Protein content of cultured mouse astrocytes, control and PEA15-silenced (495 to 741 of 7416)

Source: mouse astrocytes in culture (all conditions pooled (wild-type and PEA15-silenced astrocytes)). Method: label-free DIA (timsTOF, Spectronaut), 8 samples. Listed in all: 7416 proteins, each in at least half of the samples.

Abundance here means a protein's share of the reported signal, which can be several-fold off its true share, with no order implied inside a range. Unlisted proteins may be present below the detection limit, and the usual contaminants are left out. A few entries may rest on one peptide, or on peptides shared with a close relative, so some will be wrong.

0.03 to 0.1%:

| Gene | Protein id | Description |
| --- | --- | --- |
| Acot1 | O55137 | Acyl-coenzyme A thioesterase 1 |
| Acsbg1 | Q99PU5 | Long-chain-fatty-acid--CoA ligase ACSBG1 |
| Acta1 | P68134 | Actin, alpha skeletal muscle |
| Actr1b | Q8R5C5 | Beta-centractin |
| Akap12 | Q9WTQ5 | A-kinase anchor protein 12 |
| Aldh9a1 | Q9JLJ2 | 4-trimethylaminobutyraldehyde dehydrogenase |
| Anp32a | O35381 | Acidic leucine-rich nuclear phosphoprotein 32 family member A |
| Anp32b | Q9EST5 | Acidic leucine-rich nuclear phosphoprotein 32 family member B |
| Ap2m1 | P84091 | AP-2 complex subunit mu |
| Apoe | P08226 | Apolipoprotein E |
| Arhgap32 | Q811P8 | Rho GTPase-activating protein 32 |
| Arpc1b | Q9WV32 | Actin-related protein 2/3 complex subunit 1B |
| Atp1b2 | P14231 | Sodium/potassium-transporting ATPase subunit beta-2 |
| Atp1b3 | P97370 | Sodium/potassium-transporting ATPase subunit beta-3 |
| Bphl | Q8R164 | Serine hydrolase BPHL |
| Cct7 | P80313 | T-complex protein 1 subunit eta |
| Cdca8 | Q8BHX3 | Borealin |
| Cept1 | Q8BGS7 | Choline/ethanolaminephosphotransferase 1 |
| Copg1 | Q9QZE5 | Coatomer subunit gamma-1 |
| Coro1c | Q9WUM4 | Coronin-1C |
| Crb2 | Q80YA8 | Protein crumbs homolog 2 |
| Cryz | P47199 | Quinone oxidoreductase |
| Csk | P41241 | Tyrosine-protein kinase CSK |
| Ctnnd1 | P30999 | Catenin delta-1 |
| Cyb5a | P56395 | Cytochrome b5 |
| Cycs | P62897 | Cytochrome c, somatic |
| Cyfip1 | Q7TMB8 | Cytoplasmic FMR1-interacting protein 1 |
| Eif3a | P23116 | Eukaryotic translation initiation factor 3 subunit A |
| Eif3c | Q8R1B4 | Eukaryotic translation initiation factor 3 subunit C |
| Eif4a2 | P10630 | Eukaryotic initiation factor 4A-II |
| Elmo2 | Q8BHL5 | Engulfment and cell motility protein 2 |
| Eprs1 | Q8CGC7 | Bifunctional glutamate/proline--tRNA ligase |
| Etf1 | Q8BWY3 | Eukaryotic peptide chain release factor subunit 1 |
| Fabp5 | Q05816 | Fatty acid-binding protein 5 |
| Fxyd1 | Q9Z239 | Phospholemman |
| Gars1 | Q9CZD3 | Glycine--tRNA ligase |
| Gbp2 | Q9Z0E6 | Guanylate-binding protein 2 |
| Get3 | O54984 | ATPase GET3 |
| Glul | P15105 | Glutamine synthetase |
| Gmpr | Q9DCZ1 | GMP reductase 1 |
| Gnaq | P21279 | Guanine nucleotide-binding protein G(q) subunit alpha |
| Hadha | Q8BMS1 | Trifunctional enzyme subunit alpha, mitochondrial |
| Hdhd2 | Q3UGR5 | Haloacid dehalogenase-like hydrolase domain-containing protein 2 |
| Hsd17b4 | P51660 | Peroxisomal multifunctional enzyme type 2 |
| Hsph1 | Q61699 | Heat shock protein 105 kDa |
| Iars2 | Q8BIJ6 | Isoleucine--tRNA ligase, mitochondrial |
| Ipo9 | Q91YE6 | Importin-9 |
| Itgav | P43406 | Integrin alpha-V |
| Lmna | P48678 | Prelamin-A/C |
| Map1b | P14873 | Microtubule-associated protein 1B |
| Mapk3 | Q63844 | Mitogen-activated protein kinase 3 |
| Matr3 | Q8K310 | Matrin-3 |
| Me1 | P06801 | NADP-dependent malic enzyme |
| Metap2 | O08663 | Methionine aminopeptidase 2 |
| Mpdu1 | Q9R0Q9 | Mannose-P-dolichol utilization defect 1 protein |
| Mrps26 | Q80ZS3 | Small ribosomal subunit protein mS26 |
| Msi2 | Q920Q6 | RNA-binding protein Musashi homolog 2 |
| Mtch2 | Q791V5 | Mitochondrial carrier homolog 2 |
| Myef2 | Q8C854 | Myelin expression factor 2 |
| Myo6 | Q64331 | Unconventional myosin-VI |
| Nars1 | Q8BP47 | Asparagine--tRNA ligase, cytoplasmic |
| Nedd8 | P29595 | Ubiquitin-like protein NEDD8 |
| Nucb1 | Q02819 | Nucleobindin-1 |
| Pals2 | Q9JLB0 | Protein PALS2 |
| Pdcd5 | P56812 | Programmed cell death protein 5 |
| Pdcd6 | P12815 | Programmed cell death protein 6 |
| Pdlim4 | P70271 | PDZ and LIM domain protein 4 |
| Pfn2 | Q9JJV2 | Profilin-2 |
| Pgrmc1 | O55022 | Membrane-associated progesterone receptor component 1 |
| Phyhip | Q8K0S0 | Phytanoyl-CoA hydroxylase-interacting protein |
| Por | P37040 | NADPH--cytochrome P450 reductase |
| Prrc2c | Q3TLH4 | Protein PRRC2C |
| Psma2 | P49722 | Proteasome subunit alpha type-2 |
| Psma4 | Q9R1P0 | Proteasome subunit alpha type-4 |
| Psma7 | Q9Z2U0 | Proteasome subunit alpha type-7 |
| Psmc6 | P62334 | 26S proteasome regulatory subunit 10B |
| Psmd2 | Q8VDM4 | 26S proteasome non-ATPase regulatory subunit 2 |
| Psmd5 | Q8BJY1 | 26S proteasome non-ATPase regulatory subunit 5 |
| Ptges3 | Q9R0Q7 | Prostaglandin E synthase 3 |
| Ptpra | P18052 | Receptor-type tyrosine-protein phosphatase alpha |
| Pycr2 | Q922Q4 | Pyrroline-5-carboxylate reductase 2 |
| Q3UE31 | Q3UE31 | Uncharacterized protein KIAA0930 homolog |
| Rad23b | P54728 | UV excision repair protein RAD23 homolog B |
| Ranbp1 | P34022 | Ran-specific GTPase-activating protein |
| Rhoc | Q62159 | Rho-related GTP-binding protein RhoC |
| Rpl38 | Q9JJI8 | Large ribosomal subunit protein eL38 |
| Rpn2 | Q9DBG6 | Dolichyl-diphosphooligosaccharide--protein glycosyltransferase subunit 2 |
| Rps23 | P62267 | Small ribosomal subunit protein uS12 |
| Rps27l | Q6ZWY3 | Small ribosomal subunit protein eS27-like |
| Rps7 | P62082 | Small ribosomal subunit protein eS7 |
| Rps8 | P62242 | Small ribosomal subunit protein eS8 |
| Rtn3 | Q9ES97 | Reticulon-3 |
| S100a10 | P08207 | Protein S100-A10 |
| S100a13 | P97352 | Protein S100-A13 |
| Samhd1 | Q60710 | Deoxynucleoside triphosphate triphosphohydrolase SAMHD1 |
| Scfd1 | Q8BRF7 | Sec1 family domain-containing protein 1 |
| Scp2 | P32020 | Sterol carrier protein 2 |
| Scrn1 | Q9CZC8 | Secernin-1 |
| Sfxn5 | Q925N0 | Sideroflexin-5 |
| Sgpl1 | Q8R0X7 | Sphingosine-1-phosphate lyase 1 |
| Slc27a1 | Q60714 | Long-chain fatty acid transport protein 1 |
| Snd1 | Q78PY7 | Staphylococcal nuclease domain-containing protein 1 |
| Snrpe | P62305 | Small nuclear ribonucleoprotein E |
| Snu13 | Q9D0T1 | NHP2-like protein 1 |
| Snx5 | Q9D8U8 | Sorting nexin-5 |
| Sod2 | P09671 | Superoxide dismutase [Mn], mitochondrial |
| Sorbs1 | Q62417 | Sorbin and SH3 domain-containing protein 1 |
| Spcs1 | Q9D958 | Signal peptidase complex subunit 1 |
| Ssb | P32067 | Lupus La protein homolog |
| Tcp1 | P11983 | T-complex protein 1 subunit alpha |
| Timm8a1 | Q9WVA2 | Mitochondrial import inner membrane translocase subunit Tim8 A |
| Top2b | Q64511 | DNA topoisomerase 2-beta |
| Trim28 | Q62318 | Transcription intermediary factor 1-beta |
| Tuba1c | P68373 | Tubulin alpha-1C chain |
| Tubb2b | Q9CWF2 | Tubulin beta-2B chain |
| Tubb4a | Q9D6F9 | Tubulin beta-4A chain |
| Ube2l3 | P68037 | Ubiquitin-conjugating enzyme E2 L3 |
| Wars1 | P32921 | Tryptophan--tRNA ligase, cytoplasmic |

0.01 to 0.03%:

| Gene name | Protein id | Name |
| --- | --- | --- |
| Aars1 | Q8BGQ7 | Alanine--tRNA ligase, cytoplasmic |
| Abcd3 | P55096 | ATP-binding cassette sub-family D member 3 |
| Abhd12 | Q99LR1 | Lysophosphatidylserine lipase ABHD12 |
| Acadvl | P50544 | Very long-chain specific acyl-CoA dehydrogenase, mitochondrial |
| Acot7 | Q91V12 | Cytosolic acyl coenzyme A thioester hydrolase |
| Actr1a | P61164 | Alpha-centractin |
| Aifm1 | Q9Z0X1 | Apoptosis-inducing factor 1, mitochondrial |
| Ak1 | Q9R0Y5 | Adenylate kinase isoenzyme 1 |
| Akr1a1 | Q9JII6 | Aldo-keto reductase family 1 member A1 |
| Aldh3a2 | P47740 | Aldehyde dehydrogenase family 3 member A2 |
| Ap1m1 | P35585 | AP-1 complex subunit mu-1 |
| Apeh | Q8R146 | Acylamino-acid-releasing enzyme |
| Aprt | P08030 | Adenine phosphoribosyltransferase |
| Arap1 | Q4LDD4 | Arf-GAP with Rho-GAP domain, ANK repeat and PH domain-containing protein 1 |
| Arsb | P50429 | Arylsulfatase B |
| Atox1 | O08997 | Copper transport protein ATOX1 |
| Atp2b1 | G5E829 | Plasma membrane calcium-transporting ATPase 1 |
| Atp5f1c | Q91VR2 | ATP synthase F(1) complex subunit gamma, mitochondrial |
| Atp6v1a | P50516 | V-type proton ATPase catalytic subunit A |
| Bag3 | Q9JLV1 | BAG family molecular chaperone regulator 3 |
| Basp1 | Q91XV3 | Brain acid soluble protein 1 |
| Calu | O35887 | Calumenin |
| Camk2b | P28652 | Calcium/calmodulin-dependent protein kinase type II subunit beta |
| Cavin1 | O54724 | Caveolae-associated protein 1 |
| Cntf | P51642 | Ciliary neurotrophic factor |
| Copb1 | Q9JIF7 | Coatomer subunit beta |
| Csad | Q9DBE0 | Cysteine sulfinic acid decarboxylase |
| Ctsl | P06797 | Procathepsin L |
| Ctss | O70370 | Cathepsin S |
| Dars1 | Q922B2 | Aspartate--tRNA ligase, cytoplasmic |
| Dbn1 | Q9QXS6 | Drebrin |
| Ddx1 | Q91VR5 | ATP-dependent RNA helicase DDX1 |
| Derl1 | Q99J56 | Derlin-1 |
| Dglucy | Q8BH86 | D-glutamate cyclase, mitochondrial |
| Dnm2 | P39054 | Dynamin-2 |
| Dstyk | Q6XUX1 | Dual serine/threonine and tyrosine protein kinase |
| Dynll1 | P63168 | Dynein light chain 1, cytoplasmic |
| Ehd4 | Q9EQP2 | EH domain-containing protein 4 |
| Elob | P62869 | Elongin-B |
| Endod1 | Q8C522 | Endonuclease domain-containing 1 protein |
| Erlin2 | Q8BFZ9 | Erlin-2 |
| Etfb | Q9DCW4 | Electron transfer flavoprotein subunit beta |
| Fahd2a | Q3TC72 | Oxaloacetate tautomerase Fahd2a, mitochondrial |
| Flii | Q9JJ28 | Protein flightless-1 homolog |
| Fmnl2 | A2APV2 | Formin-like protein 2 |
| Fuca1 | Q99LJ1 | Tissue alpha-L-fucosidase |
| Glb1 | P23780 | Beta-galactosidase |
| Gnao1 | P18872 | Guanine nucleotide-binding protein G(o) subunit alpha |
| Got1 | P05201 | Aspartate aminotransferase, cytoplasmic |
| Gsta4 | P24472 | Glutathione S-transferase A4 |
| H2ac20/Hist2h2aa1 | Q64523 | Histone H2A type 2-C |
| Hibadh | Q99L13 | 3-hydroxyisobutyrate dehydrogenase, mitochondrial |
| Iqgap2 | Q3UQ44 | Ras GTPase-activating-like protein IQGAP2 |
| Itga1 | Q3V3R4 | Integrin alpha-1 |
| Itgb1 | P09055 | Integrin beta-1 |
| Kctd12 | Q6WVG3 | BTB/POZ domain-containing protein KCTD12 |
| Kmt2c | Q8BRH4 | Histone-lysine N-methyltransferase 2C |
| Kpna3 | O35344 | Importin subunit alpha-4 |
| Lima1 | Q9ERG0 | LIM domain and actin-binding protein 1 |
| Lmnb1 | P14733 | Lamin-B1 |
| Lpcat1 | Q3TFD2 | Lysophosphatidylcholine acyltransferase 1 |
| Macroh2a1 | Q9QZQ8 | Core histone macro-H2A.1 |
| Mpeg1 | A1L314 | Macrophage-expressed gene 1 protein |
| Mpp1 | P70290 | 55 kDa erythrocyte membrane protein |
| Mtarc2 | Q922Q1 | Mitochondrial amidoxime reducing component 2 |
| Mtpn | P62774 | Myotrophin |
| Myh14 | Q6URW6 | Myosin-14 |
| Myl12b | Q3THE2 | Myosin regulatory light chain 12B |
| Naga | Q9QWR8 | Alpha-N-acetylgalactosaminidase |
| Ndufc2 | Q9CQ54 | NADH dehydrogenase [ubiquinone] 1 subunit C2 |
| Ndufs3 | Q9DCT2 | NADH dehydrogenase [ubiquinone] iron-sulfur protein 3, mitochondrial |
| Nes | Q6P5H2 | Nestin |
| Nol6 | Q8R5K4 | Nucleolar protein 6 |
| Nomo1 | Q6GQT9 | BOS complex subunit NOMO1 |
| Npc2 | Q9Z0J0 | NPC intracellular cholesterol transporter 2 |
| Ostf1 | Q62422 | Osteoclast-stimulating factor 1 |
| Park7 | Q99LX0 | Parkinson disease protein 7 homolog |
| Pcca | Q91ZA3 | Propionyl-CoA carboxylase alpha chain, mitochondrial |
| Pcyox1 | Q9CQF9 | Prenylcysteine oxidase 1 |
| Pik3c2a | Q61194 | Phosphatidylinositol 4-phosphate 3-kinase C2 domain-containing subunit alpha |
| Plpbp | Q9Z2Y8 | Pyridoxal phosphate homeostasis protein |
| Prkaa2 | Q8BRK8 | 5'-AMP-activated protein kinase catalytic subunit alpha-2 |
| Psmc1 | P62192 | 26S proteasome regulatory subunit 4 |
| Psmd1 | Q3TXS7 | 26S proteasome non-ATPase regulatory subunit 1 |
| Ptbp1 | P17225 | Polypyrimidine tract-binding protein 1 |
| Ptpa | P58389 | Serine/threonine-protein phosphatase 2A activator |
| Ptpn6 | P29351 | Tyrosine-protein phosphatase non-receptor type 6 |
| Qars1 | Q8BML9 | Glutamine--tRNA ligase |
| Rala | P63321 | Ras-related protein Ral-A |
| Rbbp4 | Q60972 | Histone-binding protein RBBP4 |
| Rbm39 | Q8VH51 | RNA-binding protein 39 |
| Rbp1 | Q00915 | Retinol-binding protein 1 |
| Rpl10a | P53026 | Large ribosomal subunit protein uL1 |
| Rpl32 | P62911 | Large ribosomal subunit protein eL32 |
| Rpl7a | P12970 | Large ribosomal subunit protein eL8 |
| Rps14 | P62264 | Small ribosomal subunit protein uS11 |
| Rps15a | P62245 | Small ribosomal subunit protein uS8 |
| Rps24 | P62849 | Small ribosomal subunit protein eS24 |
| RTRAF | Q9CQE8 | RNA transcription, translation and transport factor protein |
| Sdha | Q8K2B3 | Succinate dehydrogenase [ubiquinone] flavoprotein subunit, mitochondrial |
| Sf3b1 | Q99NB9 | Splicing factor 3B subunit 1 |
| Sh3bgrl | Q9JJU8 | Adapter Sh3bgrl |
| Sirpa | P97797 | Tyrosine-protein phosphatase non-receptor type substrate 1 |
| Slc12a9 | Q99MR3 | Solute carrier family 12 member 9 |
| Spr | Q64105 | Sepiapterin reductase |
| Sqor | Q9R112 | Sulfide:quinone oxidoreductase, mitochondrial |
| Ssrp1 | Q08943 | FACT complex subunit SSRP1 |
| Stim1 | P70302 | Stromal interaction molecule 1 |
| Stoml2 | Q99JB2 | Stomatin-like protein 2, mitochondrial |
| Sucla2 | Q9Z2I9 | Succinate--CoA ligase [ADP-forming] subunit beta, mitochondrial |
| Tecr | Q9CY27 | Very-long-chain enoyl-CoA reductase |
| Tmed10 | Q9D1D4 | Transmembrane emp24 domain-containing protein 10 |
| Tmem205 | Q91XE8 | Transmembrane protein 205 |
| Tmem33 | Q9CR67 | Transmembrane protein 33 |
| Tmem43 | Q9DBS1 | Transmembrane protein 43 |
| Tmx2 | Q9D710 | Thioredoxin-related transmembrane protein 2 |
| Tor1aip1 | Q921T2 | Torsin-1A-interacting protein 1 |
| Tpp2 | Q64514 | Tripeptidyl-peptidase 2 |
| Tra2b | P62996 | Transformer-2 protein homolog beta |
| Trappc1 | Q5NCF2 | Trafficking protein particle complex subunit 1 |
| Ttc22 | Q8C159 | Tetratricopeptide repeat protein 22 |
| Ttll12 | Q3UDE2 | Tubulin--tyrosine ligase-like protein 12 |
| U2af2 | P26369 | Splicing factor U2AF 65 kDa subunit |
| Ube2n | P61089 | Ubiquitin-conjugating enzyme E2 N |
| Ugp2 | Q91ZJ5 | UTP--glucose-1-phosphate uridylyltransferase |
| Upf1 | Q9EPU0 | Regulator of nonsense transcripts 1 |
| Uqcrc1 | Q9CZ13 | Cytochrome b-c1 complex subunit 1, mitochondrial |
| Vapb | Q9QY76 | Vesicle-associated membrane protein-associated protein B |
| Ybx1 | P62960 | Y-box-binding protein 1 |